## ttgB (Probable efflux pump membrane transporter TtgB), Pseudomonas putida

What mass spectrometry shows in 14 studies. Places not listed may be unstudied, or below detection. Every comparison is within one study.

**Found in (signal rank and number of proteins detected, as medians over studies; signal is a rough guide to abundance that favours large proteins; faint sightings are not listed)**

cultured cells: rank 750 of 2000 (14 studies, middle half 440 to 900)

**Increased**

engineered Pseudomonas putida KT2440 strain grown in M9 minimal medium; p-coumarate added to D-alanine and L-malate vs D-alanine and L-malate alone: 8.6x (n=3)
Pseudomonas putida KT2440 strain HGL0496 cultured in M9 glucose medium; isoprenol vs no isoprenol: 2.3x (n=3)
Pseudomonas putida KT2440 wild-type cells carrying plasmid pTE518; 2 g/L isoprenol vs glucose: 3.3x (n=2)
Pseudomonas putida KT2440 carrying an empty vector; 1 g/L isoprenol vs no isoprenol: 5.7x (n=4)
genome-reduced Pseudomonas putida KT2440 SEM1.4 cells grown on acetate minimal medium; gacA E197K and fabB L77P double mutant vs parental strain, both grown in 100 mM acetate: 2x (n=4)

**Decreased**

Pseudomonas putida KT2440 CRISPRi strains engineered for isoprenol production; CRISPRi PP_0813+PP_0814+PP_0815 vs control strain: 1.5x (n=3)